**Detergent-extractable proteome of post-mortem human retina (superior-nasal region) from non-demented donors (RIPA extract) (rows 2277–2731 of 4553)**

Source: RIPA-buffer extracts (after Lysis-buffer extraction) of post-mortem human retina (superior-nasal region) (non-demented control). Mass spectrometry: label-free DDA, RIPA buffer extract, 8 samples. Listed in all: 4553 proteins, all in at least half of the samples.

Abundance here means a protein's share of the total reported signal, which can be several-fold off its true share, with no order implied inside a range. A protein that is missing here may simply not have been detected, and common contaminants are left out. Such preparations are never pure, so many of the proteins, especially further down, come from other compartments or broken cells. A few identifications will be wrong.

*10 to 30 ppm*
- ATP-binding cassette sub-family D member 3 (ABCD3)
- Abl interactor 1 (ABI1)
- Abl interactor 2 (ABI2)
- Actin-binding LIM protein 2 (ABLIM2)
- Costars family protein ABRACL (ABRACL)
- Acyl-coenzyme A thioesterase 13 (ACOT13)
- Acetyl-coenzyme A synthetase 2-like, mitochondrial (ACSS1)
- Actin-like protein 6A (ACTL6A)
- Actin-related protein 10 (ACTR10)
- Disintegrin and metalloproteinase domain-containing protein 9 (ADAM9)
- Afamin (AFM)
- Arf-GAP domain and FG repeat-containing protein 1 (AGFG1)
- Alkyldihydroxyacetonephosphate synthase, peroxisomal (AGPS)
- A-kinase anchor protein 1, mitochondrial (AKAP1)
- Aldehyde dehydrogenase, dimeric NADP-preferring (ALDH3A1)
- Alpha-1,2-mannosyltransferase ALG9 (ALG9)
- N-acetylglucosamine-6-phosphate deacetylase (AMDHD2)
- Anoctamin-6 (ANO6)
- Putative uncharacterized protein ANP32CP (ANP32CP)
- AP-2 complex subunit sigma (AP2S1)
- AP-3 complex subunit delta-1 (AP3D1)
- Amyloid beta precursor like protein 1 (APLP1)
- Brefeldin A-inhibited guanine nucleotide-exchange protein 1 (ARFGEF1)
- E3 ubiquitin-protein ligase ARIH1 (ARIH1)
- ADP-ribosylation factor-like protein 8A (ARL8A)
- Armadillo repeat-containing protein 10 (ARMC10)
- Actin-related protein 2/3 complex subunit 3 (ARPC3)
- Actin-related protein 2/3 complex subunit 5 (ARPC5)
- Beta-arrestin-1 (ARRB1)
- Arylsulfatase B (ARSB)
- Splicing regulator ARVCF (ARVCF)
- Atlastin-2 (ATL2)
- V-type proton ATPase 16 kDa proteolipid subunit c (ATP6V0C)
- Phospholipid-transporting ATPase IB (ATP8A2)
- Attractin (ATRN)
- Beta-secretase 1 (BACE1)
- BAG family molecular chaperone regulator 1 (BAG1)
- Branched-chain-amino-acid aminotransferase, mitochondrial (BCAT2)
- BET1-like protein (BET1L)
- Biglycan (BGN)
- Betaine--homocysteine S-methyltransferase 1 (BHMT)
- Protein bicaudal D homolog 2 (BICD2)
- BH3-interacting domain death agonist (BID)
- Biogenesis of lysosome-related organelles complex 1 subunit 1 (BLOC1S1)
- BolA-like protein 3 (BOLA3)
- BLOC-1-related complex subunit 5 (BORCS5)
- BRO1 domain-containing protein BROX (BROX)
- Transcription factor BTF3 (BTF3)
- C2 domain-containing protein 2 (C2CD2)
- Phospholipid transfer protein C2CD2L (C2CD2L)
- Calcium/calmodulin-dependent protein kinase type 1D (CAMK1D)
- CaM kinase-like vesicle-associated protein (CAMKV)
- Calcyphosin (CAPS)
- Peripheral plasma membrane protein CASK (CASK)
- Coiled-coil domain-containing protein 134 (CCDC134)
- Coiled-coil domain-containing protein 91 (CCDC91)
- T-complex protein 1 subunit zeta-2 (CCT6B)
- CD99 antigen (CD99)
- CD99 antigen-like protein 2 (CD99L2)
- CDK5 regulatory subunit-associated protein 3 (CDK5RAP3)
- Cyclin-dependent kinase 4 inhibitor C (CDKN2C)
- Phosphatidate cytidylyltransferase 1 (CDS1)
- Coiled-coil-helix-coiled-coil-helix domain-containing protein 2 (CHCHD2)
- Mitochondrial intermembrane space import and assembly protein 40 (CHCHD4)
- Charged multivesicular body protein 1b (CHMP1B)
- Charged multivesicular body protein 2b (CHMP2B)
- Charged multivesicular body protein 4a (CHMP4A)
- Chloride channel CLIC-like protein 1 (CLCC1)
- Methylosome subunit pICln (CLNS1A)
- CKLF-like MARVEL transmembrane domain-containing protein 4 (CMTM4)
- CCHC-type zinc finger nucleic acid binding protein (CNBP)
- Beta-Ala-His dipeptidase (CNDP1)
- Contactin-4 (CNTN4)
- Collagen alpha-1(XIV) chain (COL14A1)
- Collagen alpha-2(I) chain (COL1A2)
- Collagen alpha-1(II) chain (COL2A1)
- Collagen alpha-2(IX) chain (COL9A2)
- Coatomer subunit beta (COPB1)
- COP9 signalosome complex subunit 3 (COPS3)
- NADPH-dependent 3-demethoxyubiquinone 3-hydroxylase, mitochondrial (COQ7)
- Ubiquinone biosynthesis protein COQ9, mitochondrial (COQ9)
- Coronin-1C (CORO1C)
- Complexin-1 (CPLX1)
- Cysteine-rich protein 2 (CRIP2)
- Peroxisomal carnitine O-octanoyltransferase (CROT)
- D-ribitol-5-phosphate cytidylyltransferase (CRPPA)
- Beta-crystallin B3 (CRYBB3)
- Quinone oxidoreductase-like protein 1 (CRYZL1)
- Casein kinase II subunit alpha (CSNK2A1)
- Cysteine and glycine-rich protein 2 (CSRP2)
- Cleavage stimulation factor subunit 2 (CSTF2)
- Lysosomal protective protein (CTSA)
- Lanosterol 14-alpha demethylase (CYP51A1)
- D-2-hydroxyglutarate dehydrogenase, mitochondrial (D2HGDH)
- Serine/threonine-protein kinase DCLK2 (DCLK2)
- Dynactin subunit 6 (DCTN6)
- dCTP pyrophosphatase 1 (DCTPP1)
- Protein DDI1 homolog 2 (DDI2)
- ATP-dependent RNA helicase DDX19B (DDX19B)
- Protein DEK (DEK)
- D-glutamate cyclase, mitochondrial (DGLUCY)
- Dehydrogenase/reductase SDR family member 11 (DHRS11)
- ATP-dependent RNA helicase DHX30 (DHX30)
- Disco-interacting protein 2 homolog B (DIP2B)
- Disks large homolog 3 (DLG3)
- Dihydropyrimidine dehydrogenase [NADP(+)] (DPYD)
- Protein Dr1 (DR1)
- Dr1-associated corepressor (DRAP1)
- Dynein light chain Tctex-type 3 (DYNLT3)
- Enhancer of mRNA-decapping protein 4 (EDC4)
- EGF-like repeat and discoidin I-like domain-containing protein 3 (EDIL3)
- EGF-containing fibulin-like extracellular matrix protein 1 (EFEMP1)
- EF-hand domain-containing protein D2 (EFHD2)
- Ephrin-B2 (EFNB2)
- EH domain-containing protein 4 (EHD4)
- Eukaryotic translation initiation factor 1A, X-chromosomal (EIF1AX)
- Eukaryotic translation initiation factor 3 subunit H (EIF3H)
- Eukaryotic initiation factor 4A-I (EIF4A1)
- EARP and GARP complex-interacting protein 1 (EIPR1)
- ER membrane protein complex subunit 10 (EMC10)
- ER membrane protein complex subunit 6 (EMC6)
- Emerin (EMD)
- Echinoderm microtubule-associated protein-like 1 (EML1)
- Cytosolic endo-beta-N-acetylglucosaminidase (ENGASE)
- Glycerophosphocholine cholinephosphodiesterase ENPP6 (ENPP6)
- Epsin-2 (EPN2)
- ERC protein 2 (ERC2)
- Endoplasmic reticulum-Golgi intermediate compartment protein 3 (ERGIC3)
- Espin (ESPN)
- Protein FAM107B (FAM107B)
- Constitutive coactivator of PPAR-gamma-like protein 1 (FAM120A)
- Glycosaminoglycan xylosylkinase (FAM20B)
- Protein FAM234B (FAM234B)
- Squalene synthase (FDFT1)
- Flap endonuclease 1 (FEN1)
- Peptidyl-prolyl cis-trans isomerase FKBP8 (FKBP8)
- Fibronectin type-III domain-containing protein 3A (FNDC3A)
- FUN14 domain-containing protein 1 (FUNDC1)
- FXYD domain-containing ion transport regulator 6 (FXYD6)
- Ras GTPase-activating protein-binding protein 1 (G3BP1)
- UDP-glucose 4-epimerase (GALE)
- Polypeptide N-acetylgalactosaminyltransferase 11 (GALNT11)
- Trifunctional purine biosynthetic protein adenosine-3 (GART)
- Glycine cleavage system H protein, mitochondrial (GCSH)
- ADP-ribosylation factor-binding protein GGA1 (GGA1)
- Gamma-glutamyl hydrolase (GGH)
- Geranylgeranyl pyrophosphate synthase (GGPS1)
- Glutathione hydrolase 1 proenzyme (GGT1)
- Beta-galactosidase-1-like protein 2 (GLB1L2)
- GMP reductase 1 (GMPR)
- Golgin subfamily A member 1 (GOLGA1)
- Golgin subfamily A member 7 (GOLGA7)
- Vesicle transport protein GOT1B (GOLT1B)
- Alanine aminotransferase 1 (GPT)
- Glutamate receptor 1 (GRIA1)
- Glutathione S-transferase kappa 1 (GSTK1)
- Glutathione S-transferase theta-2B (GSTT2B)
- Maleylacetoacetate isomerase (GSTZ1)
- Retinal guanylyl cyclase 1 (GUCY2D)
- Glycogen [starch] synthase, muscle (GYS1)
- Histone H1.5 (H1-5)
- Histone H2A.V (H2AZ2)
- 3-hydroxyanthranilate 3,4-dioxygenase (HAAO)
- Hyaluronan and proteoglycan link protein 2 (HAPLN2)
- Hemoglobin subunit gamma-1 (HBG1)
- HBS1-like protein (HBS1L)
- 5'-deoxynucleotidase HDDC2 (HDDC2)
- Beta-hexosaminidase subunit alpha (HEXA)
- 3-hydroxyisobutyryl-CoA hydrolase, mitochondrial (HIBCH)
- Hexokinase HKDC1 (HKDC1)
- HLA class I histocompatibility antigen, B alpha chain (HLA-B)
- HLA class I histocompatibility antigen, alpha chain E (HLA-E)
- Hydroxymethylglutaryl-CoA lyase, mitochondrial (HMGCL)
- Hydroxymethylglutaryl-CoA synthase, mitochondrial (HMGCS2)
- High mobility group nucleosome-binding domain-containing protein 5 (HMGN5)
- Histidine-rich glycoprotein (HRG)
- Heat shock 70 kDa protein 13 (HSPA13)
- Serine protease HTRA2, mitochondrial (HTRA2)
- Putative hydroxypyruvate isomerase (HYI)
- Huntingtin-interacting protein K (HYPK)
- Isoamyl acetate-hydrolyzing esterase 1 homolog (IAH1)
- Insulin-like growth factor 2 mRNA-binding protein 2 (IGF2BP2)
- Immunoglobulin heavy constant gamma 4 (IGHG4)
- Immunoglobulin kappa variable 3D-11 (IGKV3D-11)
- Ras GTPase-activating-like protein IQGAP1 (IQGAP1)
- Inositol 1,4,5-triphosphate receptor associated 1 (IRAG1)
- Integrin alpha-7 (ITGA7)
- Inter-alpha-trypsin inhibitor heavy chain H1 (ITIH1)
- Inter-alpha-trypsin inhibitor heavy chain H2 (ITIH2)
- Bifunctional peptidase and (3S)-lysyl hydroxylase JMJD7 (JMJD7)
- Jupiter microtubule associated homolog 2 (JPT2)
- Potassium voltage-gated channel subfamily B member 1 (KCNB1)
- Uncharacterized protein KIAA0513 (KIAA0513)
- Uncharacterized protein KIAA1671 (KIAA1671)
- Kinesin-like protein KIF2A (KIF2A)
- Keratin, type I cytoskeletal 19 (KRT19)
- Kynurenine--oxoglutarate transaminase 1 (KYAT1)
- Kynurenine--oxoglutarate transaminase 3 (KYAT3)
- L-2-hydroxyglutarate dehydrogenase, mitochondrial (L2HGDH)
- Laminin subunit alpha-5 (LAMA5)
- Lysosome-associated membrane glycoprotein 5 (LAMP5)
- LanC-like protein 2 (LANCL2)
- La-related protein 1 (LARP1)
- Lysocardiolipin acyltransferase 1 (LCLAT1)
- L-lactate dehydrogenase A-like 6A (LDHAL6A)
- Probable D-lactate dehydrogenase, mitochondrial (LDHD)
- Galectin-8 (LGALS8)
- LIM domain and actin-binding protein 1 (LIMA1)
- Leucine-rich repeat and immunoglobulin-like domain-containing nogo receptor-interacting protein 1 (LINGO1)
- Lipase maturation factor 1 (LMF1)
- Leucine-rich repeat-containing protein 57 (LRRC57)
- Leucine-rich repeat flightless-interacting protein 1 (LRRFIP1)
- U6 snRNA-associated Sm-like protein LSm2 (LSM2)
- Latent-transforming growth factor beta-binding protein 2 (LTBP2)
- Lymphocyte antigen 6H (LY6H)
- Complex III assembly factor LYRM7 (LYRM7)
- Myelin-associated glycoprotein (MAG)
- Microtubule-associated protein 1 light chain 3 alpha (MAP1LC3A)
- Serine/threonine-protein kinase MARK1 (MARK1)
- Methionine--tRNA ligase, cytoplasmic (MARS1)
- Microtubule-associated serine/threonine-protein kinase 1 (MAST1)
- Mitochondrial antiviral-signaling protein (MAVS)
- Multiple epidermal growth factor-like domains protein 9 (MEGF9)
- Microsomal glutathione S-transferase 2 (MGST2)
- MICOS complex subunit MIC13 (MICOS13)
- Misshapen-like kinase 1 (MINK1)
- Alternative protein MKKS (MKKS)
- Myeloid leukemia factor 2 (MLF2)
- MAGUK p55 subfamily member 7 (MPP7)
- Metallothionein-2 (MT2A)
- Mitochondrial amidoxime-reducing component 1 (MTARC1)
- Microtubule cross-linking factor 3 (MTCL3)
- Mitochondrial fission process protein 1 (MTFP1)
- Myosin light chain 6B (MYL6B)
- Nascent polypeptide-associated complex subunit alpha, muscle-specific form (NACA)
- Neurochondrin (NCDN)
- Nicastrin (NCSTN)
- Protein NDRG3 (NDRG3)
- NADH dehydrogenase [ubiquinone] 1 alpha subcomplex subunit 4-like 2 (NDUFA4L2)
- N-terminal EF-hand calcium-binding protein 2 (NECAB2)
- Neudesin (NENF)
- Protein NipSnap homolog 2 (NIPSNAP2)
- Neuroligin-2 (NLGN2)
- Neuroligin-4, X-linked (NLGN4X)
- BOS complex subunit NOMO1 (NOMO1)
- NPC intracellular cholesterol transporter 1 (NPC1)
- Nuclear protein localization protein 4 homolog (NPLOC4)
- Neuronal pentraxin-1 (NPTX1)
- Nardilysin (NRDC)
- RNA cytosine C(5)-methyltransferase NSUN2 (NSUN2)
- Cytosolic 5'-nucleotidase 3A (NT5C3A)
- NudC domain-containing protein 2 (NUDCD2)
- Uridine diphosphate glucose pyrophosphatase NUDT14 (NUDT14)
- Opticin (OPTC)
- Optineurin (OPTN)
- Serine/threonine-protein kinase OSR1 (OXSR1)
- Phosphoprotein associated with glycosphingolipid-enriched microdomains 1 (PAG1)
- Polyadenylate-binding protein-interacting protein 1 (PAIP1)
- Progestin and adipoQ receptor family member 4 (PAQR4)
- Alpha-parvin (PARVA)
- PRKC apoptosis WT1 regulator protein (PAWR)
- Protein PAXX (PAXX)
- Protein PBDC1 (PBDC1)
- Pterin-4-alpha-carbinolamine dehydratase 2 (PCBD2)
- Purkinje cell protein 4-like protein 1 (PCP4L1)
- ProSAAS (PCSK1N)
- Choline-phosphate cytidylyltransferase B (PCYT1B)
- Ethanolamine-phosphate cytidylyltransferase (PCYT2)
- 2',5'-phosphodiesterase 12 (PDE12)
- Cone cGMP-specific 3',5'-cyclic phosphodiesterase subunit alpha' (PDE6C)
- Phosphoglycerate kinase 2 (PGK2)
- Phosphoacetylglucosamine mutase (PGM3)
- Phytanoyl-CoA dioxygenase domain-containing protein 1 (PHYHD1)
- GPI-anchor transamidase component PIGS (PIGS)
- GPI-anchor transamidase component PIGT (PIGT)
- Peptidyl-prolyl cis-trans isomerase NIMA-interacting 4 (PIN4)
- Phosphatidylinositol transfer protein beta isoform (PITPNB)
- Presequence protease, mitochondrial (PITRM1)
- Plakophilin-4 (PKP4)
- Inactive phospholipase D5 (PLD5)
- Pleckstrin homology domain-containing family A member 6 (PLEKHA6)
- Pyridoxal phosphate homeostasis protein (PLPBP)
- Mitochondrial-processing peptidase subunit beta (PMPCB)
- Pinin (PNN)
- Calcium-independent phospholipase A2-gamma (PNPLA8)
- DNA-directed RNA polymerase II subunit RPB1 (POLR2A)
- DNA-directed RNA polymerase II subunit RPB2 (POLR2B)
- Serum paraoxonase/arylesterase 1 (PON1)
- Liprin-alpha-2 (PPFIA2)
- Liprin-alpha-3 (PPFIA3)
- Peptidyl-prolyl cis-trans isomerase F, mitochondrial (PPIF)
- Protein phosphatase methylesterase 1 (PPME1)
- Protein phosphatase 1 regulatory subunit 12B (PPP1R12B)
- Protein phosphatase 1 regulatory subunit 12C (PPP1R12C)
- Serine/threonine-protein phosphatase 2A 55 kDa regulatory subunit B alpha isoform (PPP2R2A)
- Serine/threonine-protein phosphatase 6 catalytic subunit (PPP6C)
- Photoreceptor disk component PRCD (PRCD)
- Prolargin (PRELP)
- cAMP-dependent protein kinase catalytic subunit alpha (PRKACA)
- Phosphoribosyl pyrophosphate synthase-associated protein 1 (PRPSAP1)
- Phosphoribosyltransferase domain-containing protein 1 (PRTFDC1)
- PH and SEC7 domain-containing protein 3 (PSD3)
- Proteasome subunit beta type-9 (PSMB9)
- Phosphatidylserine synthase 2 (PTDSS2)
- Poliovirus receptor (PVR)
- Ras-related protein Rab-6A (RAB6A)
- Ras-related protein Rab-6B (RAB6B)
- Ras-related protein Rab-8B (RAB8B)
- Geranylgeranyl transferase type-2 subunit alpha (RABGGTA)
- Ras-related protein Rap-1A (RAP1A)
- RNA-binding protein 10 (RBM10)
- RNA-binding protein 26 (RBM26)
- RNA-binding protein 39 (RBM39)
- RNA-binding protein 4 (RBM4)
- RNA-binding protein 8A (RBM8A)
- Retinol-binding protein 4 (RBP4)
- REST corepressor 3 (RCOR3)
- Retinol dehydrogenase 13 (RDH13)
- Retinol dehydrogenase 8 (RDH8)
- Reversion-inducing cysteine-rich protein with Kazal motifs (RECK)
- Oligoribonuclease, mitochondrial (REXO2)
- Raftlin (RFTN1)
- Regulator of G-protein signaling 12 (RGS12)
- GTP-binding protein Rheb (RHEB)
- Mitochondrial Rho GTPase 2 (RHOT2)
- RILP-like protein 1 (RILPL1)
- Regulator of microtubule dynamics protein 1 (RMDN1)
- Ribonuclease T2 (RNASET2)
- mRNA cap guanine-N(7) methyltransferase (RNMT)
- Large ribosomal subunit protein eL14 (RPL14)
- Large ribosomal subunit protein eL20 (RPL18A)
- Large ribosomal subunit protein eL19 (RPL19)
- Large ribosomal subunit protein uL14 (RPL23)
- Large ribosomal subunit protein uL15 (RPL27A)
- Large ribosomal subunit protein eL30 (RPL30)
- Large ribosomal subunit protein eL34 (RPL34)
- Large ribosomal subunit protein eL36 (RPL36)
- Small ribosomal subunit protein uS11 (RPS14)
- Small ribosomal subunit protein eS17 (RPS17)
- Small ribosomal subunit protein eS4, X isoform (RPS4X)
- Small ribosomal subunit protein eS6 (RPS6)
- Small ribosomal subunit protein eS7 (RPS7)
- Ras-related protein R-Ras (RRAS)
- RUS family member 1 (RUSF1)
- Scaffold attachment factor B1 (SAFB)
- Scaffold attachment factor B2 (SAFB2)
- Sec1 family domain-containing protein 1 (SCFD1)
- Short coiled-coil protein (SCOC)
- Succinate dehydrogenase cytochrome b560 subunit, mitochondrial (SDHC)
- Epimerase family protein SDR39U1 (SDR39U1)
- Signal peptidase complex catalytic subunit SEC11A (SEC11A)
- Protein transport protein Sec23A (SEC23A)
- Protein transport protein Sec61 subunit beta (SEC61B)
- Septin-6 (SEPTIN6)
- Serine incorporator 1 (SERINC1)
- Kallistatin (SERPINA4)
- Corticosteroid-binding globulin (SERPINA6)
- Alpha-2-antiplasmin (SERPINF2)
- Seizure 6-like protein 2 (SEZ6L2)
- Splicing factor 3A subunit 2 (SF3A2)
- SH3 domain-containing kinase-binding protein 1 (SH3KBP1)
- SH3 and multiple ankyrin repeat domains protein 3 (SHANK3)
- Protein Shroom2 (SHROOM2)
- NAD-dependent protein deacetylase sirtuin-2 (SIRT2)
- Solute carrier family 12 member 6 (SLC12A6)
- Solute carrier family 23 member 2 (SLC23A2)
- Solute carrier family 25 member 36 (SLC25A36)
- Long-chain fatty acid transport protein 2 (SLC27A2)
- Long-chain fatty acid transport protein 6 (SLC27A6)
- Sodium/calcium exchanger 2 (SLC8A2)
- Sphingomyelin phosphodiesterase 3 (SMPD3)
- Staphylococcal nuclease domain-containing protein 1 (SND1)
- U1 small nuclear ribonucleoprotein C (SNRPC)
- Small nuclear ribonucleoprotein Sm D1 (SNRPD1)
- Small nuclear ribonucleoprotein G (SNRPG)
- Beta-1-syntrophin (SNTB1)
- Sorting nexin-12 (SNX12)
- Extracellular superoxide dismutase [Cu-Zn] (SOD3)
- Protein SON (SON)
- Sperm-associated antigen 7 (SPAG7)
- SPARC-like protein 1 (SPARCL1)
- Signal peptidase complex subunit 2 (SPCS2)
- Signal peptidase complex subunit 3 (SPCS3)
- Testican-2 (SPOCK2)
- Osteopontin (SPP1)
- SPRY domain-containing protein 4 (SPRYD4)
- Signal recognition particle receptor subunit beta (SRPRB)
- Serine/arginine repetitive matrix protein 2 (SRRM2)
- Serrate RNA effector molecule homolog (SRRT)
- Serine/arginine-rich splicing factor 2 (SRSF2)
- Serine/arginine-rich splicing factor 7 (SRSF7)
- Serine/arginine-rich splicing factor 9 (SRSF9)
- Stromal interaction molecule 1 (STIM1)
- Receptor for retinol uptake STRA6 (STRA6)
- E3 ubiquitin-protein ligase CHIP (STUB1)
- Syntaxin-2 (STX2)
- Syntaxin-6 (STX6)
- Sulfotransferase 1A1 (SULT1A1)
- Small ubiquitin-related modifier 1 (SUMO1)
- SUN domain-containing protein 2 (SUN2)
- Small VCP/p97-interacting protein (SVIP)
- Nesprin-1 (SYNE1)
- Synaptogyrin-2 (SYNGR2)
- Synaptophysin-like protein 1 (SYPL1)
- Transforming acidic coiled-coil-containing protein 1 (TACC1)
- Tapasin (TAPBP)
- Deoxyribonuclease TATDN1 (TATDN1)
- Transducin beta-like protein 2 (TBL2)
- Transcription elongation factor A protein-like 4 (TCEAL4)
- Transcription elongation factor A protein-like 6 (TCEAL6)
- Testin (TES)
- Thyroid hormone receptor-associated protein 3 (THRAP3)
- Nucleolysin TIAR (TIAL1)
- Mitochondrial import inner membrane translocase subunit Tim22 (TIMM22)
- Mitochondrial import inner membrane translocase subunit TIM44 (TIMM44)
- Mitochondrial import inner membrane translocase subunit TIM50 (TIMM50)
- Mitochondrial import inner membrane translocase subunit Tim8 A (TIMM8A)
- Transmembrane emp24 domain-containing protein 1 (TMED1)
- Transmembrane protein 106B (TMEM106B)
- Transmembrane protein 126A (TMEM126A)
- Transmembrane protein 222 (TMEM222)
- Transmembrane protein 263 (TMEM263)
- Novel acetylcholine receptor chaperone (TMEM35A)
- Transmembrane protein 9B (TMEM9B)
- Transmembrane and ubiquitin-like domain-containing protein 1 (TMUB1)
- Protein disulfide-isomerase TMX3 (TMX3)
- TRAF2 and NCK-interacting protein kinase (TNIK)
- 182 kDa tankyrase-1-binding protein (TNKS1BP1)
- Tensin-1 (TNS1)
- DNA topoisomerase 2-beta (TOP2B)
- Tumor protein p63-regulated gene 1-like protein (TPRG1L)
- Transformer-2 protein homolog alpha (TRA2A)
- CCA tRNA nucleotidyltransferase 1, mitochondrial (TRNT1)
- Tumor susceptibility gene 101 protein (TSG101)
- Thiosulfate:glutathione sulfurtransferase (TSTD1)
- Tetratricopeptide repeat protein 38 (TTC38)
- Tubby-related protein 1 (TULP1)
- Ubiquitin-conjugating enzyme E2 K (UBE2K)
- Ubiquitin-like protein 5 (UBL5)
- Ubiquitin carboxyl-terminal hydrolase 14 (USP14)
- Vasodilator-stimulated phosphoprotein (VASP)
- Vitamin K epoxide reductase complex subunit 1-like protein 1 (VKORC1L1)
- Vacuolar ATPase assembly integral membrane protein VMA21 (VMA21)
- Vacuolar protein sorting-associated protein 26A (VPS26A)
- Vacuolar protein sorting-associated protein 53 homolog (VPS53)
- Vacuolar protein sorting-associated protein VTA1 homolog (VTA1)
- WASH complex subunit 3 (WASHC3)
- Serine/threonine-protein kinase WNK1 (WNK1)
- Exportin-1 (XPO1)
- Protein YIF1B (YIF1B)
- YLP motif-containing protein 1 (YLPM1)
- AN1-type zinc finger protein 2B (ZFAND2B)
- Zinc finger RNA-binding protein (ZFR)
- BUB3-interacting and GLEBS motif-containing protein ZNF207 (ZNF207)
- Zinc finger protein 385A (ZNF385A)